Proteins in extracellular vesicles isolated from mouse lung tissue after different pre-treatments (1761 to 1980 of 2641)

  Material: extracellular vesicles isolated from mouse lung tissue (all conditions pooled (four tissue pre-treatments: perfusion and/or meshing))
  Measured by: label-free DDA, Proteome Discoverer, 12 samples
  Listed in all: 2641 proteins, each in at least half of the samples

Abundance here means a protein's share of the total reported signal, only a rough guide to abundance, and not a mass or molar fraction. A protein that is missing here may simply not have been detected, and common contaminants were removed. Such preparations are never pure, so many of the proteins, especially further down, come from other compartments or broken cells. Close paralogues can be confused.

rank,gene,protein_name,amount (ppm),detected_in,known_location
1761,Nrm,Nurim,13,12/12,nucleus
1762,Pip4k2a,Phosphatidylinositol 5-phosphate 4-kinase type-2 alpha,13,12/12,cell membrane and nucleus
1763,Eloc,Elongin-C,13,12/12,nucleus
1764,Fkbp10,Peptidyl-prolyl cis-trans isomerase FKBP10,13,11/12,endoplasmic reticulum
1765,Tmem68,DGAT1/2-independent enzyme synthesizing storage lipids,13,12/12,endoplasmic reticulum
1766,Dars1,"Aspartate--tRNA ligase, cytoplasmic",13,12/12,cytoplasm
1767,Slit3,Slit homolog 3 protein,13,12/12,secreted
1768,Dpp3,Dipeptidyl peptidase 3,13,12/12,cytoplasm and cytosol
1769,Abca5,Cholesterol transporter ABCA5,13,12/12,Golgi and lysosome
1770,Retreg2,Reticulophagy regulator 2,13,12/12,endoplasmic reticulum
1771,Chmp1a,Charged multivesicular body protein 1a,13,12/12,cytoplasm and endosome membrane
1772,Glt8d1,Glycosyltransferase 8 domain-containing protein 1,13,12/12,membrane
1773,Kpna4,Importin subunit alpha-3,13,12/12,cytoplasm and nucleus
1774,Atg9a,Autophagy-related protein 9A,13,12/12,preautophagosomal structure membrane and cytoplasmic vesicle
1775,Tubb2a,Tubulin beta-2A chain,13,12/12,cytoplasm and cytoskeleton
1776,Vnn3,Vascular non-inflammatory molecule 3,13,9/12,cell membrane
1777,Slc9a1,Sodium/hydrogen exchanger 1,13,12/12,cell membrane and basolateral cell membrane
1778,Abca2,ATP-binding cassette sub-family A member 2,13,12/12,endosome membrane and lysosome
1779,Sec11c,Signal peptidase complex catalytic subunit SEC11C,12,12/12,endoplasmic reticulum
1780,Npepl1,Probable aminopeptidase NPEPL1,12,12/12,
1781,P01728,Immunoglobulin lambda variable 2,12,12/12,
1782,Mfsd6,Major facilitator superfamily domain-containing protein 6,12,12/12,membrane
1783,B4galt7,"Beta-1,4-galactosyltransferase 7",12,12/12,Golgi
1784,Ptpn21,Tyrosine-protein phosphatase non-receptor type 21,12,12/12,cytoplasm and cytoskeleton
1785,Flnc,Filamin-C,12,12/12,cytoplasm and membrane
1786,Msln,Mesothelin,12,12/12,cell membrane and Golgi
1787,Cnst,Consortin,12,12/12,cell membrane and Golgi
1788,Sfrp1,Secreted frizzled-related protein 1,12,12/12,secreted
1789,Atox1,Copper transport protein ATOX1,12,12/12,
1790,Mxra8,Matrix remodeling-associated protein 8,12,11/12,cell membrane and cell junction
1791,Ctdsp1,Carboxy-terminal domain RNA polymerase II polypeptide A small phosphatase 1,12,12/12,nucleus
1792,Fbxo6,F-box only protein 6,12,12/12,cytoplasm
1793,Septin11,Septin-11,12,12/12,cytoplasm and cytoskeleton
1794,Vps26a,Vacuolar protein sorting-associated protein 26A,12,12/12,cytoplasm and endosome membrane
1795,Wnk1,Serine/threonine-protein kinase WNK1,12,12/12,cytoplasm and nucleus
1796,Ppid,Peptidyl-prolyl cis-trans isomerase D,12,12/12,cytoplasm and nucleus
1797,Lpo,Lactoperoxidase,12,12/12,secreted and cytoplasm
1798,Rab5b,Ras-related protein Rab-5B,12,12/12,cell membrane and early endosome membrane
1799,Dnm2,Dynamin-2,12,12/12,cytoplasm and cytoskeleton
1800,Serpinb6,Serpin B6,12,12/12,cytoplasm
1801,Cyp4f14,Leukotriene-B4 omega-hydroxylase 3,12,12/12,endoplasmic reticulum and microsome membrane
1802,Gyg1,Glycogenin-1,12,12/12,cytoplasm and nucleus
1803,Tmem165,Putative divalent cation/proton antiporter TMEM165,12,12/12,Golgi
1804,Prmt1,Protein arginine N-methyltransferase 1,12,12/12,nucleus and nucleoplasm
1805,Slc66a3,Solute carrier family 66 member 3,12,12/12,membrane
1806,Dctn1,Dynactin subunit 1,12,12/12,cytoplasm and cytoskeleton
1807,Epb41l4b,Band 4.1-like protein 4B,12,12/12,cytoplasm and cell junction
1808,Stat3,Signal transducer and activator of transcription 3,12,12/12,cytoplasm and nucleus
1809,Ubac2,Ubiquitin-associated domain-containing protein 2,12,12/12,endoplasmic reticulum
1810,Samm50,Sorting and assembly machinery component 50 homolog,12,12/12,mitochondrion and cytoplasm
1811,S100a16,Protein S100-A16,12,12/12,nucleus and nucleolus
1812,Xpo7,Exportin-7,12,12/12,cytoplasm and nucleus
1813,Eps8,Epidermal growth factor receptor kinase substrate 8,12,12/12,cytoplasm and cell cortex
1814,Vipr2,Vasoactive intestinal polypeptide receptor 2,12,12/12,cell membrane
1815,Swap70,Switch-associated protein 70,12,12/12,cytoplasm and cell membrane
1816,Ptbp1,Polypyrimidine tract-binding protein 1,12,12/12,nucleus
1817,Ttc7b,Tetratricopeptide repeat protein 7B,12,12/12,cytoplasm and cytosol
1818,Pigk,GPI-anchor transamidase,12,12/12,endoplasmic reticulum
1819,Tmod3,Tropomodulin-3,12,12/12,cytoplasm and cytoskeleton
1820,Orm1,Alpha-1-acid glycoprotein 1,11,12/12,secreted
1821,Gnptg,N-acetylglucosamine-1-phosphotransferase subunit gamma,11,12/12,secreted and Golgi
1822,Tmem53,Transmembrane protein 53,11,12/12,nucleus
1823,Dhrs13,Dehydrogenase/reductase SDR family member 13,11,12/12,secreted
1824,St3gal5,"Lactosylceramide alpha-2,3-sialyltransferase",11,12/12,Golgi
1825,Csnk1a1,Casein kinase I isoform alpha,11,12/12,cytoplasm and cytoskeleton
1826,Spint1,Kunitz-type protease inhibitor 1,11,12/12,secreted and cytoplasm
1827,Pbxip1,Pre-B-cell leukemia transcription factor-interacting protein 1,11,12/12,cytoplasm and cytoskeleton
1828,Sfxn3,Sideroflexin-3,11,12/12,mitochondrion
1829,Rhof,Rho-related GTP-binding protein RhoF,11,12/12,cell membrane and cytoplasm
1830,Psmc1,26S proteasome regulatory subunit 4,11,12/12,cytoplasm and nucleus
1831,Acvrl1,Activin receptor type-1-like,11,12/12,cell membrane
1832,Ndufs7,"NADH dehydrogenase [ubiquinone] iron-sulfur protein 7, mitochondrial",11,12/12,mitochondrion
1833,Dysf,Dysferlin,11,12/12,cell membrane and sarcolemma
1834,Plscr4,Phospholipid scramblase 4,11,12/12,cell membrane and nucleus
1835,Tom1,Target of Myb1 membrane trafficking protein,11,12/12,cytoplasm and endosome membrane
1836,Ppm1l,Protein phosphatase 1L,11,12/12,membrane
1837,Frem1,FRAS1-related extracellular matrix protein 1,11,12/12,secreted and extracellular space
1838,Elob,Elongin-B,11,12/12,nucleus
1839,Ccdc134,Coiled-coil domain-containing protein 134,11,12/12,endoplasmic reticulum and secreted
1840,Pttg1ip,Pituitary tumor-transforming gene 1 protein-interacting protein,11,12/12,cell membrane and cytoplasm
1841,Lmnb1,Lamin-B1,11,12/12,nucleus
1842,Serpina1c,Alpha-1-antitrypsin 1-3,11,9/12,secreted
1843,Otub1,Ubiquitin thioesterase OTUB1,11,12/12,cytoplasm
1844,Sema3c,Semaphorin-3C,11,12/12,secreted
1845,Fzd1,Frizzled-1,11,12/12,cell membrane
1846,Mapre2,Microtubule-associated protein RP/EB family member 2,11,12/12,cytoplasm and cytoskeleton
1847,Rab22a,Ras-related protein Rab-22A,11,12/12,endosome membrane and cell membrane
1848,Btd,Biotinidase,11,12/12,secreted and extracellular space
1849,Dram2,DNA damage-regulated autophagy modulator protein 2,11,12/12,lysosome and photoreceptor inner segment
1850,Strn4,Striatin-4,11,12/12,cytoplasm and membrane
1851,Mtx2,Metaxin-2,11,12/12,mitochondrion
1852,Slc4a4,Electrogenic sodium bicarbonate cotransporter 1,11,12/12,basolateral cell membrane and cell membrane
1853,Mink1,Misshapen-like kinase 1,11,12/12,cytoplasm and postsynaptic density
1854,Anp32a,Acidic leucine-rich nuclear phosphoprotein 32 family member A,11,12/12,nucleus and cytoplasm
1855,Glod4,Glyoxalase domain-containing protein 4,10,12/12,mitochondrion
1856,Fgfr4,Fibroblast growth factor receptor 4,10,12/12,cell membrane and endosome
1857,Gpr180,Integral membrane protein GPR180,10,12/12,membrane
1858,Ndufb8,"NADH dehydrogenase [ubiquinone] 1 beta subcomplex subunit 8, mitochondrial",10,12/12,mitochondrion
1859,Abhd14b,Putative protein-lysine deacylase ABHD14B,10,12/12,cytoplasm and nucleus
1860,Ndufb9,NADH dehydrogenase [ubiquinone] 1 beta subcomplex subunit 9,10,12/12,mitochondrion
1861,Lrrc75a,Leucine-rich repeat-containing protein 75A,10,12/12,
1862,Hspa2,Heat shock-related 70 kDa protein 2,10,12/12,cytoplasm and cytoskeleton
1863,Cmpk1,UMP-CMP kinase,10,12/12,nucleus and cytoplasm
1864,Afdn,Afadin,10,12/12,cell junction and adherens junction
1865,Dhrs4,Dehydrogenase/reductase SDR family member 4,10,12/12,peroxisome
1866,Usp7,Ubiquitin carboxyl-terminal hydrolase 7,10,12/12,nucleus and cytoplasm
1867,Hnrnpk,Heterogeneous nuclear ribonucleoprotein K,10,12/12,cytoplasm and nucleus
1868,Snx18,Sorting nexin-18,10,12/12,endomembrane system and endosome membrane
1869,Hint3,Adenosine 5'-monophosphoramidase HINT3,10,12/12,cytoplasm and nucleus
1870,Eef1g,Elongation factor 1-gamma,10,12/12,
1871,Lrp10,Low-density lipoprotein receptor-related protein 10,10,12/12,membrane and coated pit
1872,Cltb,Clathrin light chain B,10,12/12,cytoplasmic vesicle membrane and membrane
1873,Paqr4,Progestin and adipoQ receptor family member 4,10,12/12,Golgi
1874,Rhbdd2,Rhomboid domain-containing protein 2,10,12/12,Golgi
1875,Rps20,Small ribosomal subunit protein uS10,10,12/12,cytoplasm
1876,Ppp2r5e,Serine/threonine-protein phosphatase 2A 56 kDa regulatory subunit epsilon isoform,10,12/12,cytoplasm
1877,P01878,Ig alpha chain C region,10,12/12,
1878,Sord,Sorbitol dehydrogenase,10,12/12,mitochondrion and cell projection
1879,Hycc1,Hyccin,10,12/12,cytoplasm and cytosol
1880,Uxs1,UDP-glucuronic acid decarboxylase 1,10,12/12,Golgi
1881,Heg1,Protein HEG homolog 1,10,12/12,cell membrane and cell junction
1882,Prkar2b,cAMP-dependent protein kinase type II-beta regulatory subunit,10,12/12,cytoplasm and cell membrane
1883,Ggt7,Glutathione hydrolase 7,10,12/12,membrane
1884,Mgst3,"Glutathione S-transferase 3, mitochondrial",10,12/12,mitochondrion
1885,Psen2,Presenilin-2,10,12/12,endoplasmic reticulum and Golgi
1886,Dop1b,Protein DOP1B,10,12/12,early endosome membrane and Golgi
1887,B4gat1,"Beta-1,4-glucuronyltransferase 1",9.9,12/12,Golgi
1888,Abca9,ATP-binding cassette sub-family A member 9,9.9,12/12,membrane
1889,Mt-Cyb,Cytochrome b,9.9,12/12,mitochondrion
1890,Aup1,Lipid droplet-regulating VLDL assembly factor AUP1,9.9,11/12,endoplasmic reticulum and lipid droplet
1891,Gm2a,Ganglioside GM2 activator,9.9,12/12,lysosome
1892,Cavin3,Caveolae-associated protein 3,9.9,12/12,cytoplasm and cytosol
1893,Edil3,EGF-like repeat and discoidin I-like domain-containing protein 3,9.9,12/12,secreted
1894,Ighg2b,Immunoglobulin heavy constant gamma 2B,9.8,12/12,cell membrane and secreted
1895,Atp5pd,"ATP synthase peripheral stalk subunit d, mitochondrial",9.8,12/12,mitochondrion
1896,Gns,N-acetylglucosamine-6-sulfatase,9.8,12/12,lysosome
1897,Ppm1f,Protein phosphatase 1F,9.8,12/12,
1898,Gba1,Lysosomal acid glucosylceramidase,9.8,11/12,lysosome
1899,Golm1,Golgi membrane protein 1,9.7,12/12,Golgi
1900,Emc4,ER membrane protein complex subunit 4,9.7,12/12,endoplasmic reticulum
1901,Colec11,Collectin-11,9.7,12/12,secreted
1902,Ggt5,Glutathione hydrolase 5 proenzyme,9.7,12/12,membrane
1903,Ptpn13,Tyrosine-protein phosphatase non-receptor type 13,9.7,12/12,cytoplasm and cytoskeleton
1904,Pccb,"Propionyl-CoA carboxylase beta chain, mitochondrial",9.7,12/12,mitochondrion
1905,Rab27b,Ras-related protein Rab-27B,9.7,12/12,membrane and late endosome
1906,Gsta4,Glutathione S-transferase A4,9.6,12/12,cytoplasm
1907,Hspa1a,Heat shock 70 kDa protein 1A,9.6,12/12,cytoplasm and nucleus
1908,Pakap,PALM2-AKAP2 fusion protein,9.6,12/12,apical cell membrane
1909,H2-Q7,"H-2 class I histocompatibility antigen, Q7 alpha chain",9.5,12/12,membrane
1910,Lypla1,Acyl-protein thioesterase 1,9.5,12/12,cytoplasm and cell membrane
1911,Tmcc3,Transmembrane and coiled-coil domain protein 3,9.5,10/12,endoplasmic reticulum
1912,Cln5,Bis(monoacylglycero)phosphate synthase CLN5,9.5,12/12,lysosome and membrane
1913,Gss,Glutathione synthetase,9.5,12/12,
1914,Slc44a3,Choline transporter-like protein 3,9.5,12/12,membrane
1915,Pign,GPI ethanolamine phosphate transferase 1,9.4,12/12,endoplasmic reticulum
1916,Psmd6,26S proteasome non-ATPase regulatory subunit 6,9.4,12/12,
1917,Tubb5,Tubulin beta-5 chain,9.4,12/12,cytoplasm and cytoskeleton
1918,Ptprg,Receptor-type tyrosine-protein phosphatase gamma,9.4,12/12,membrane
1919,Ubr1,E3 ubiquitin-protein ligase UBR1,9.4,12/12,cytoplasm and cytosol
1920,Clec1b,C-type lectin domain family 1 member B,9.3,6/12,membrane
1921,Cops3,COP9 signalosome complex subunit 3,9.3,12/12,cytoplasm and nucleus
1922,Eif3d,Eukaryotic translation initiation factor 3 subunit D,9.3,12/12,cytoplasm
1923,Klkb1,Plasma kallikrein,9.2,11/12,secreted
1924,Zc3hav1,Zinc finger CCCH-type antiviral protein 1,9.2,12/12,cytoplasm and nucleus
1925,Arfgef2,Brefeldin A-inhibited guanine nucleotide-exchange protein 2,9.2,12/12,cytoplasm and membrane
1926,Fabp4,"Fatty acid-binding protein, adipocyte",9.2,12/12,cytoplasm and nucleus
1927,Pirb,Paired immunoglobulin-like receptor B,9.2,12/12,cell membrane
1928,H2-T23,"H-2 class I histocompatibility antigen, D-37 alpha chain",9.1,12/12,membrane
1929,Tbc1d10b,TBC1 domain family member 10B,9,12/12,cytoplasm
1930,Sorbs3,Vinexin,9,12/12,cell junction and focal adhesion
1931,Glul,Glutamine synthetase,9,12/12,cytoplasm and cytosol
1932,Add1,Alpha-adducin,9,12/12,cytoplasm and cytoskeleton
1933,Kars1,Lysine--tRNA ligase,8.9,12/12,cytoplasm and cytosol
1934,Txndc11,Thioredoxin domain-containing protein 11,8.9,12/12,endoplasmic reticulum
1935,Ttc38,Tetratricopeptide repeat protein 38,8.9,12/12,
1936,Col1a2,Collagen alpha-2(I) chain,8.9,12/12,secreted and extracellular space
1937,Adrb2,Beta-2 adrenergic receptor,8.9,12/12,cell membrane and early endosome
1938,Igfbp2,Insulin-like growth factor-binding protein 2,8.9,12/12,secreted
1939,Rab8a,Ras-related protein Rab-8A,8.9,9/12,cell membrane and Golgi
1940,Vac14,Protein VAC14 homolog,8.9,12/12,endosome membrane and microsome membrane
1941,Hk1,Hexokinase-1,8.9,12/12,mitochondrion and cytoplasm
1942,Psme2,Proteasome activator complex subunit 2,8.9,12/12,
1943,Calhm2,Calcium homeostasis modulator protein 2,8.8,12/12,cell membrane
1944,Csad,Cysteine sulfinic acid decarboxylase,8.8,12/12,
1945,B3glct,"Beta-1,3-glucosyltransferase",8.8,12/12,endoplasmic reticulum
1946,Hnrnpa2b1,Heterogeneous nuclear ribonucleoproteins A2/B1,8.8,12/12,nucleus and nucleoplasm
1947,C8a,Complement component C8 alpha chain,8.8,12/12,secreted and target cell membrane
1948,Ndufs8,"NADH dehydrogenase [ubiquinone] iron-sulfur protein 8, mitochondrial",8.8,12/12,mitochondrion
1949,Wdr48,WD repeat-containing protein 48,8.8,12/12,nucleus and cytoplasm
1950,Scgb3a1,Secretoglobin family 3A member 1,8.8,10/12,secreted
1951,Acat2,"Acetyl-CoA acetyltransferase, cytosolic",8.7,12/12,cytoplasm and cytosol
1952,Dek,Protein DEK,8.7,12/12,nucleus
1953,Tmc4,Voltage-gated chloride channel TMC4,8.7,12/12,membrane
1954,Sec23ip,SEC23-interacting protein,8.7,12/12,cytoplasmic vesicle and copii-coated vesicle membrane
1955,Ndufv1,"NADH dehydrogenase [ubiquinone] flavoprotein 1, mitochondrial",8.7,12/12,mitochondrion
1956,Egfl6,Epidermal growth factor-like protein 6,8.7,12/12,secreted and extracellular space
1957,Hars1,"Histidine--tRNA ligase, cytoplasmic",8.7,12/12,cytoplasm
1958,Slc27a6,Long-chain fatty acid transport protein 6,8.7,11/12,cell membrane and sarcolemma
1959,Rap2a,Ras-related protein Rap-2a,8.6,12/12,midbody and cell projection
1960,Alg2,"Alpha-1,3/1,6-mannosyltransferase ALG2",8.6,12/12,endoplasmic reticulum
1961,Tlcd1,TLC domain-containing protein 1,8.6,12/12,cell membrane
1962,Cers4,Ceramide synthase 4,8.6,12/12,endoplasmic reticulum
1963,Acp2,Lysosomal acid phosphatase,8.6,12/12,lysosome
1964,Spryd7,SPRY domain-containing protein 7,8.6,12/12,
1965,Taok2,Serine/threonine-protein kinase TAO2,8.6,12/12,cytoplasmic vesicle membrane and cytoplasm
1966,Ndufa4,Cytochrome c oxidase subunit NDUFA4,8.5,12/12,mitochondrion
1967,Pdlim5,PDZ and LIM domain protein 5,8.5,12/12,postsynaptic density and presynapse
1968,Pomt1,Protein O-mannosyl-transferase 1,8.5,12/12,endoplasmic reticulum
1969,Stk36,Serine/threonine-protein kinase 36,8.5,12/12,cytoplasm and nucleus
1970,Vta1,Vacuolar protein sorting-associated protein VTA1 homolog,8.5,12/12,cytoplasm and endosome membrane
1971,Naaa,N-acylethanolamine-hydrolyzing acid amidase,8.5,12/12,lysosome and membrane
1972,Crip1,Cysteine-rich protein 1,8.5,12/12,
1973,Jam3,Junctional adhesion molecule C,8.5,12/12,cell membrane and cell junction
1974,Lemd2,LEM domain-containing protein 2,8.4,11/12,nucleus and cytoplasm
1975,Rtkn2,Rhotekin-2,8.4,12/12,
1976,Elmo1,Engulfment and cell motility protein 1,8.4,12/12,cytoplasm and cell membrane
1977,Slc6a4,Sodium-dependent serotonin transporter,8.4,11/12,cell membrane and endomembrane system
1978,Cad,Multifunctional protein CAD,8.4,12/12,cytoplasm and nucleus
1979,Ext1,Exostosin-1,8.4,12/12,Golgi and endoplasmic reticulum
1980,Actr1b,Beta-centractin,8.4,12/12,cytoplasm and cytoskeleton